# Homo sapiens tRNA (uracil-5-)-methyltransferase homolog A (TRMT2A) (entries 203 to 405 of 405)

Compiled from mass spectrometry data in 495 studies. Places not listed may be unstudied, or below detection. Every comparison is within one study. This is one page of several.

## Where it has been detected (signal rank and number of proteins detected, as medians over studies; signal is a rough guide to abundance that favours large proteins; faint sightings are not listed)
• MEL202 R625G-DEG cells [rank 4000 of 7900 (1 study)]
• fibroblasts (Homo sapiens with Murine respirovirus) [rank 3900 of 7300 (1 study)]
• aortic endothelial cells [rank 4200 of 8600 (1 study)]
• BLM cells [rank 4000 of 7700 (1 study)]
• glioblastoma [rank 4100 of 8300 (2 studies, 3800 to 4400)]
• fibroblasts [rank 3900 of 7300 (3 studies, 3100 to 4900)]
• A549 cells [rank 4000 of 7700 (12 studies, middle half 3600 to 4600)]
• MEG-01 cells [rank 3900 of 7300 (2 studies, 3300 to 4500)]
• medulloblastoma tumor [rank 4200 of 8300 (1 study)]
• brain endothelial cells [rank 4200 of 8500 (1 study)]
• NIH:OVCAR-3 cells [rank 3200 of 4900 (1 study)]
• mesenchymal stem cells [rank 3900 of 7200 (2 studies, 3400 to 4400)]
• tumor pericytes [rank 3500 of 5600 (1 study)]
• embryonic stem cells [rank 4400 of 9000 (3 studies, 3600 to 5400)]
• OECM-1 cells [rank 3800 of 6700 (1 study)]
• liver [rank 3400 of 5300 (3 studies, 1800 to 4900)]
• HEL cells [rank 3500 of 5500 (1 study)]
• MCF7 and T47D cells [rank 4100 of 7400 (1 study)]
• HFFF-TERT fibroblasts (Homo sapiens with human cytomegalovirus) [rank 3600 of 5800 (1 study)]
• prostate cancer organoids [rank 4000 of 7100 (1 study)]
• cultured cancer cells [rank 4300 of 8300 (1 study)]
• MCF-7 cells [rank 4000 of 7200 (13 studies, middle half 3500 to 4100)]
• NCI-H292 cells [rank 3700 of 6000 (1 study)]
• IGROV1 cells [rank 3400 of 5200 (1 study)]
• GP2d cells [rank 3800 of 6200 (1 study)]
• HPAC cells [rank 3700 of 6100 (1 study)]
• HUVEC [rank 4500 of 8900 (2 studies, 4400 to 4600)]
• HaCaT cells (Homo sapiens with Human alphaherpesvirus 1) [rank 3900 of 6600 (1 study)]
• COR-L24 cells [rank 4400 of 8500 (1 study)]
• kidney tubular epithelial cells [rank 4600 of 9200 (1 study)]
• Caco-2 cells (Homo sapiens with Severe acute respiratory syndrome coronavirus 2) [rank 3800 of 6100 (2 studies, 3100 to 4400)]
• SK-MEL-2 cells [rank 3900 of 6600 (1 study)]
• SW1463 cells [rank 4500 of 8600 (1 study)]
• soleus muscle [rank 3700 of 5800 (1 study)]
• ES-2 cells [rank 3300 of 4800 (1 study)]
• cholangiocytes [rank 4200 of 7500 (1 study)]
• Ewing sarcoma xenograft tumors (Homo sapiens with Mus musculus) [rank 3600 of 5600 (1 study)]
• kidney endothelial cells [rank 4500 of 8500 (1 study)]
• osteosarcoma cells [rank 4100 of 7100 (1 study)]
• Calu-3 cells (Homo sapiens with Severe acute respiratory syndrome coronavirus 2) [rank 4200 of 7400 (3 studies, 4200 to 4900)]
• dentate gyrus [rank 3400 of 4900 (1 study)]
• lung endothelial cells [rank 4500 of 8500 (1 study)]
• induced pluripotent stem cells [rank 4300 of 7900 (9 studies, middle half 4000 to 4500)]
• iPSC-derived neuronal cells [rank 4300 of 7600 (1 study)]
• iPSC-derived microglia [rank 4000 of 6700 (2 studies, 3700 to 4300)]
• Calu-3 cells [rank 4200 of 7400 (2 studies, 4200 to 4300)]
• foreskin fibroblasts [rank 4200 of 7200 (1 study)]
• BT-549 cells [rank 4200 of 7200 (2 studies, 4000 to 4400)]
• microglia [rank 4200 of 7200 (1 study)]
• A549-ACE2 cells [rank 3500 of 5100 (1 study)]
• PC-3 cells [rank 4300 of 7500 (3 studies, 4200 to 4700)]
• 293T cells (Homo sapiens with Severe acute respiratory syndrome coronavirus 2) [rank 4300 of 7600 (1 study)]
• SK-BR-3 cells [rank 3700 of 5600 (1 study)]
• 293T cells [rank 4300 of 7600 (1 study)]
• HepG2 cells [rank 4400 of 7900 (10 studies, middle half 2400 to 4900)]
• SW1990 cells [rank 4200 of 7000 (1 study)]
• lung adenocarcinoma cells [rank 4200 of 7100 (2 studies, 3600 to 4800)]
• midbrain organoids [rank 4000 of 6300 (1 study)]
• endothelial colony forming cells [rank 4600 of 8300 (1 study)]
• A549-ACE2 cells (Homo sapiens with Severe acute respiratory syndrome coronavirus 2) [rank 3600 of 5200 (1 study)]
• HFFF-TERT fibroblasts (Homo sapiens with Human betaherpesvirus 5) [rank 4200 of 7000 (2 studies, 3900 to 4400)]
• fibroblasts (Homo sapiens with human cytomegalovirus) [rank 4100 of 6600 (1 study)]
• MAST109 cells [rank 4700 of 8700 (1 study)]
• hTERT RPE-1 cells [rank 4400 of 7800 (2 studies, 3900 to 5000)]
• hepatic stellate cells [rank 4000 of 6400 (1 study)]
• hepatocytes [rank 3700 of 5200 (1 study)]
• TT cells [rank 4600 of 8100 (1 study)]
• induced neurons [rank 4400 of 7600 (3 studies, 3700 to 4900)]
• breast [rank 3900 of 5900 (1 study)]
• gastric cancer cell lines [rank 4400 of 7500 (1 study)]
• liver endothelial cells [rank 4700 of 8400 (1 study)]
• pancreatic islets [rank 4200 of 6900 (1 study)]
• articular chondrocytes [rank 4300 of 7200 (1 study)]
• cardiac endothelial cells [rank 4700 of 8400 (1 study)]
• liver sinusoidal endothelial cells [rank 4200 of 6800 (1 study)]
• MCF10A cells [rank 4400 of 7400 (3 studies, 4300 to 4400)]
• synovial membrane [rank 4300 of 7000 (1 study)]
• AsPC-1 cells [rank 4200 of 6700 (1 study)]
• BJ-5ta cells [rank 4100 of 6400 (1 study)]
• WM239A cells [rank 4300 of 7200 (1 study)]
• TIG-3 cells [rank 4200 of 6700 (1 study)]
• bone marrow mesenchymal stem cells [rank 4300 of 7100 (1 study)]
• pericytes (Homo sapiens with Severe acute respiratory syndrome coronavirus 2) [rank 4200 of 6500 (1 study)]
• embryoid bodies [rank 4400 of 7200 (1 study)]
• HFFF2 cells [rank 4200 of 6700 (1 study)]
• ARPE-19 cells [rank 4700 of 8300 (1 study)]
• pericytes (Homo sapiens with Human immunodeficiency virus 1 with Severe acute respiratory syndrome coronavirus 2) [rank 4200 of 6500 (1 study)]
• iPSC-derived neurons [rank 4700 of 8200 (2 studies, 4100 to 5300)]
• iPSC-derived myoblasts [rank 4000 of 5700 (1 study)]
• LS1034 cells [rank 4600 of 7900 (1 study)]
• cerebral organoids [rank 4300 of 6800 (3 studies, 3800 to 4700)]
• LNCaP AI cells [rank 4300 of 6700 (1 study)]
• HFFF2 cells (Homo sapiens with Human betaherpesvirus 5) [rank 4300 of 6800 (1 study)]
• A549 cells (Homo sapiens with Influenza A virus) [rank 4900 of 8800 (2 studies, 4600 to 5200)]
• colorectal cancer organoids [rank 4200 of 6400 (1 study)]
• neural stem cells [rank 4800 of 8400 (2 studies, 3800 to 5900)]
• Huh7 cells (Homo sapiens with Severe acute respiratory syndrome coronavirus 2) [rank 4600 of 7600 (1 study)]
• pericytes [rank 4300 of 6500 (1 study)]
• iPSC-derived cardiac cells [rank 4400 of 6800 (1 study)]
• OV231 cells [rank 4500 of 7200 (1 study)]
• PANC-1 cells [rank 4800 of 8200 (2 studies, 4600 to 5000)]
• SKOV3-IP1 cells [rank 4200 of 6300 (1 study)]
• BT-20 cells [rank 4800 of 8100 (1 study)]
• ovarian clear cell carcinoma cells [rank 4200 of 6100 (1 study)]
• exocrine pancreas [rank 4400 of 6700 (1 study)]
• blood outgrowth endothelial cells [rank 4900 of 8300 (1 study)]
• dermal fibroblasts [rank 4500 of 7200 (2 studies, 3800 to 5300)]
• T-ALL cells [rank 4700 of 7500 (1 study)]
• osteoblasts [rank 4600 of 7100 (1 study)]
• colorectal tumor [rank 4900 of 8000 (2 studies, 3900 to 5900)]
• white matter [rank 4600 of 6900 (1 study)]
• iPSC-derived cardiomyocytes [rank 5800 of 11000 (1 study)]
• lentoid bodies [rank 5200 of 8700 (1 study)]
• iPSC-derived retinal pigment epithelium [rank 4900 of 7600 (1 study)]
• iPSC-derived midbrain progenitor cells [rank 4700 of 6700 (1 study)]
• mesangial cells [rank 4700 of 6800 (1 study)]
• glioma stem cells [rank 5300 of 8500 (2 studies, 4100 to 6600)]
• SaOS-2 cells [rank 4900 of 7000 (1 study)]
• placenta barrier model [rank 4900 of 7000 (1 study)]
• KYSE-270 cells [rank 5300 of 8300 (1 study)]
• valve interstitial cells [rank 5100 of 7600 (1 study)]
• iPSC-derived neural cells [rank 5400 of 8300 (1 study)]
• iPSC-derived astrocytes (Homo sapiens with JC polyomavirus) [rank 5200 of 7600 (1 study)]
• pancreatic tumor [rank 5200 of 7600 (1 study)]
• mammary xenograft tumor (Homo sapiens with Mus musculus) [rank 5700 of 8100 (1 study)]

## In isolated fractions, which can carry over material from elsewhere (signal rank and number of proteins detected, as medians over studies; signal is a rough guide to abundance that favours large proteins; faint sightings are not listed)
• brain microvascular endothelial cells, extracellular vesicles [rank 520 of 2900 (1 study)]
• KU812 cells, RNA-binding proteome [rank 370 of 1400 (1 study)]
• K562 cells, lysosomes [rank 850 of 3700 (1 study)]
• K562 cells, NP-40-soluble fraction [rank 1500 of 5400 (1 study)]

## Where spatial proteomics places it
• nucleus (UniProt gives cytoplasm and cytosol) [NCI-H1975 cells, NCI-H2009 cells, NCI-H727 cells, HEK293 cells, THP-1 cells, CFBE41o- cells]
• high-density nucleosol, including ribosome [HCC827 cells, MCF7 cells, NCI-H322 cells, U251 cells]

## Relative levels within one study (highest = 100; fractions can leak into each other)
• HT-29 cells 100, RKO cells 50, induced pluripotent stem cells 49
• HL-60 cells 100, PLB-985 cells 79, OCI-AML5 cells 78, THP-1 cells 76, down to RS4;11 cells 35
• G-361 cells 100, SH-4 cells 80, SK-MEL-1 cells 71, A375 cells 66, down to RPMI-7951 cells 39
• KARPAS-45 cells 100, ALL-PO cells 96, HPB-ALL cells 88, A3 cells 78, down to RPMI-8402 cells 41
• SU.86.86 cells 100, COR-L24 cells 39, TT cells 35, KYSE-270 cells 21
• SNU-182 cells 100, Hep3B cells 27, HuH-1 cells 26, HuH-6 cells 18, down to SNU-387 cells 4
• K562 cells 100, A431 cells 40, SK-MEL-2 cells 32, LPS141 cells 29, down to BLM cells 19
• K562 cells 100, HEK293 cells 18, MCF7 cells 15, Jurkat cells 14, down to HepG2 cells 2
• SNU-182 cells 100, Hep3B cells 27, HuH-1 cells 27, Huh-6 cells 18, down to SNU-387 cells 4
• CaOV3 cells 100, A2780 cells 43, JHOC-5 cells 42, NIH:OVCAR-3 cells 38, down to KURAMOCHI cells 11
• K562 cells 100, NOMO-1 cells 25, MOLM-16 cells 24

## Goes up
• surgically resected breast tissue from patients with triple-negative breast cancer | triple-negative breast tumor vs matched adjacent non-tumor tissue | 1.6× (n=9)
• crude chromatin fraction of human HEK293 cells | heat shock vs control | 2.2× (n=3)
• crude chromatin fraction of human HEK293 cells | heat shock followed by recovery vs control | 2× (n=3)
• human NGN3-inducible iPSC-derived neurons (NGN3m line) differentiated in culture | day 5 vs day 0 of doxycycline-induced NGN3 differentiation | 1.6× (n=3)
• human K562 chronic myeloid leukemia cells and their imatinib-resistant derivative ImR | imatinib-resistant ImR vs parental K562, both drug-free | 1.9× (n=4)
• immortalized human KM155C25 skeletal muscle satellite cells | differentiation day 3 (72 h) vs proliferating myoblasts (day -1) | 1.5× (n=3)
• immortalized human KM155C25 skeletal muscle satellite cells | differentiation day 4 (96 h) vs proliferating myoblasts (day -1) | 1.4× (n=3)
• liver tissue from patients with hepatocellular carcinoma | hepatocellular carcinoma tumor vs adjacent non-tumor tissue | 2.6× (n=124)
• human LNCaP prostate cancer cells vs human RWPE-1 benign prostate epithelial cells | LNCaP prostate cancer cells vs benign RWPE-1 cells, both in MEM | 3.1× (n=3)
• human OE33 oesophageal adenocarcinoma cells | radioresistant OE33R vs parental radiosensitive OE33P | 1.6× (n=4)
• human PC3 prostate cancer cells vs human RWPE-1 benign prostate epithelial cells | PC3 prostate cancer cells vs benign RWPE-1 cells, both in MEM | 2.1× (n=3)
• human ReNcell neural stem cells differentiated into neurons | day 18 vs day 0 of neuronal induction, 3D culture | 1.3× (n=2)

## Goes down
• human A375 melanoma cells | CR-1-31-B (10 nM, 36 h) vs DMSO | 1.9× (n=4)
• BRAF-inhibitor-resistant human A375R melanoma cells selected with PLX4032 | CR-1-31-B (10 nM, 36 h) vs DMSO | 1.8× (n=4)
• brain organoids derived from human induced pluripotent stem cells | prototypic OROV BeAn infection vs mock | 1.6× (n=3)
• human CD4+ T cells infected in vitro with wild-type HIV-1 | tazemetostat vs DMSO, wild-type HIV-1 infection | 1.8× (n=6)
• primary human coronary artery endothelial cells cultured for 7 days | 1% O2 vs 20% O2 for 7 days | quantified only in 20% O2 (n=5)
• embryoid bodies differentiated from human hi12 iPSCs vs human hi12 induced pluripotent stem cells | embryoid bodies vs iPSCs | 1.4× (n=3)
• human FreeStyle 293-F (HEK293) suspension cells | AAV5 triple transfection (72 h) vs mock transfection | 2.1× (n=3)
• human HEK293T cells | chronic heat stress 39 °C for 1 day vs 37 °C, wild type | 1.7× (n=3)
• human HL-60 clone 15 cells | sodium butyrate (0.5 mM, 5 days) vs undifferentiated | 1.5× (n=4)
• human HMC3 microglial cells | Torin2 (24 h) vs DMSO | 1.6× (n=3)
• human HT-1080 cells | PSTK knockout vs wild type, both treated with BSO | 1.5× (n=5)
• human HT29 colorectal cancer cells | PHD2 and GSTP1 double knockout vs control | 1.5× (n=3)
• human imBMEP-A immortalized bone marrow erythroid progenitor cells | day 7 vs day 0 of differentiation | 3.3× (n=8)
• proliferative early-passage human IMR90 lung fibroblasts | DMAG-17 (3 days) vs untreated | 3.2× (n=3)
• H9 human embryonic stem cells differentiating into induced neurons by NGN2 induction | day 10 vs day 0 of neuronal differentiation | 1.3× (n=2)
• H9 human embryonic stem cells differentiating into induced neurons by NGN2 induction | day 12 vs day 0 of neuronal differentiation | 1.4× (n=2)
• human iPSC-derived cells carrying doxycycline-inducible NGN2, cultured feeder-free | day 7 of neuronal induction vs undifferentiated iPSCs | 1.6× (n=3)
• human KOLF2.1J iPSCs differentiated into neurons in culture | day 10 of neuronal differentiation vs undifferentiated iPSCs | 2.1× (n=5)
• human KOLF2.1J iPSCs differentiated into neurons in culture | day 14 of neuronal differentiation vs undifferentiated iPSCs | 1.8× (n=5)
• human KOLF2.1J iPSCs differentiated into neurons in culture | day 21 of neuronal differentiation vs undifferentiated iPSCs | 1.7× (n=5)
• human KOLF2.1J iPSCs differentiated into neurons in culture | day 28 of neuronal differentiation vs undifferentiated iPSCs | 2.2× (n=5)
• human K029A melanoma cells | chronic BRAF-inhibitor resistant vs parental, both DMSO-treated | 2.1× (n=3)
• lysosomes isolated by Lyso-IP from human K562 CRISPRi cells (total lysosomal extract) | ATP6V1E1 knockdown vs non-targeting control | 1.8× (n=3)
• human LNCaP cells grown in charcoal-stripped serum medium | 10 nM R1881 vs ethanol vehicle | 1.6× (n=3)
• human MDA-MB-231 breast cancer cells | palbociclib (7 days) vs DMSO, in serum-containing medium | 1.9× (n=2)
• human MDA-MB-231 breast cancer cells | palbociclib (7 days) vs DMSO, serum-free medium for the last 24 h | 1.6× (n=3)
• human MDA-MB-231 triple-negative breast cancer cells | radioresistant vs parental (radiosensitive) | 2× (n=3)
• human MM.1S multiple myeloma cells | E14 (1 µM, 18 h) vs DMSO | 1.6× (n=4)
• human PANC-1 pancreatic cancer cells | RMC-7977 (168 h) vs DMSO | 1.5× (n=3)
• primary human hepatocytes in culture | interleukin-6 plus diclofenac vs interleukin-6 alone (6 h) | 1.7× (n=3)
• human RC-K8 lymphoma cell clones | ZNF217 knockout vs wild type | 1.4× (n=4)
• human SH-SY5Y neuroblastoma cells | differentiated vs undifferentiated, wild type | 1.5× (n=3)
• human SH-SY5Y neuroblastoma cells | differentiation for 10 days vs undifferentiated, wild type | 1.7× (n=3)

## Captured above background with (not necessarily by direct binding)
• streptavidin bead pull-downs from lysates of differentiated human KM571 muscle cells | 2'MOE phosphorothioate SSO pull-down vs beads alone | quantified only in 2'MOE SSO (n=3)
• BioID streptavidin pull-downs of BirA*-GR from human Flp-In T-REx 293 cells vs streptavidin pull-downs of BirA* control from human Flp-In T-REx 293 cells | BirA*-GR pull-down vs BirA* alone, both with dexamethasone | 4.4× (n=2)
• StrepTactin pull-downs from human HEK293 Flp-In T-REx cells | wild-type FUBI-eS30-StHA pull-down vs HASt-GFP pull-down | quantified only in FUBI-eS30 WT (n=3)
• StrepTactin pull-downs from human HEK293 Flp-In T-REx cells | G73,74A FUBI-eS30-StHA pull-down vs HASt-GFP pull-down | quantified only in G73,74A mutant (n=3)
• StrepTactin pull-downs from human HEK293 Flp-In T-REx cells | G74V FUBI-eS30-StHA pull-down vs HASt-GFP pull-down | quantified only in G74V mutant (n=3)
• pull-downs with recombinant AMP-Rlig1 from lysates of human HEK293 Rlig1-knockout cells vs pull-downs with beads alone from lysates of human HEK293 Rlig1-knockout cells | AMP-Rlig1 pull-down vs bead control, unstressed cells | 12× (n=3)
• pull-downs with recombinant K57A-Rlig1 from lysates of human HEK293 Rlig1-knockout cells vs pull-downs with beads alone from lysates of human HEK293 Rlig1-knockout cells | K57A-Rlig1 pull-down vs bead control, unstressed cells | 3.9× (n=3)
• anti-FLAG pull-downs from human HEK293T cells | FLAG-SCRIB pull-down vs control pull-down | 26× (n=9)
• pull-downs from a mixed lysate of human Jurkat, MCF-7, MV4-11 and SK-N-BE2 cells | DDR1 pY484 phosphopeptide pull-down vs blocked beads | 2.4× (n=14, technical repeats)
• streptavidin pull-downs from human SH-SY5Y cells stably expressing myc-APEX2-CCNF | APEX2-CCNF biotinylation with biotin-phenol vs without biotin-phenol | quantified only in with biotin-phenol (n=3)
• anti-HA pull-downs from human SH-SY5Y cells stably expressing HA-FLAG-tagged proteins | HA-FLAG-CCNF pull-down vs HA-FLAG-TBC1D7 pull-down | quantified only in CCNF bait (n=3)
• nucleic acid affinity pull-downs from lysates of human THP-1 cells | poly(I:C) vs poly(C) | 2.2× (n=4)

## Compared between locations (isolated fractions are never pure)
• Homo sapiens HEK293F cells | nuclear fraction vs cytoplasmic fraction | 1.5× higher (n=4)
• Homo sapiens | HT-29 cells vs iPSCs | 2× higher (n=3)
• Homo sapiens | KURAMOCHI vs CAOV3 cells | 8.8× lower (n=6)
• Homo sapiens | SCC-25 cells vs HSC-6 cells | 5.5× lower (n=3)